Anti-V5 pull-down of V5-tagged BORCS8 from untreated human A549 cells

BORCS8 is a subunit of BORC, a multiprotein complex that links lysosomes and endosomes to motor proteins and controls their positioning in the cell. Human A549 cells expressing doxycycline-induced V5-tagged BORCS8, without interferon treatment, were lysed and the tagged protein was captured on anti-V5 beads. The comparison is against V5-tagged EGFP.

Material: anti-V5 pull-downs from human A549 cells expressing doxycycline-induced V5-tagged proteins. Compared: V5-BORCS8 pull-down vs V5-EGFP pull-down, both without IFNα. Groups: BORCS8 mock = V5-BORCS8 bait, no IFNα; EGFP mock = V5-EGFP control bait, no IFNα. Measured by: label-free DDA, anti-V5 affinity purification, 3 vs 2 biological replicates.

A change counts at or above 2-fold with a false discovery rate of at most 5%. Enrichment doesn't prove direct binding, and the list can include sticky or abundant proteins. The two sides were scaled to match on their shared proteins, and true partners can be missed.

Of 159 proteins compared, 5 were enriched.

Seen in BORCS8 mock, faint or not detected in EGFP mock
BLOC-1-related complex subunit 8 (BORCS8): 3/3 replicates; SNARE-associated protein Snapin (SNAPIN): 3/3 replicates; BLOC-1-related complex subunit 7 (BORCS7): 3/3 replicates; Biogenesis of lysosome-related organelles complex 1 subunit 1 (BLOC1S1): 3/3 replicates; Biogenesis of lysosome-related organelles complex 1 subunit 2 (BLOC1S2): 3/3 replicates.

BORCS8 pulls down BORCS7, which is specific to BORC, together with snapin, BLOC1S1 and BLOC1S2, which BORC shares with the related BLOC-1 complex. This is consistent with the bait being incorporated into its native complex.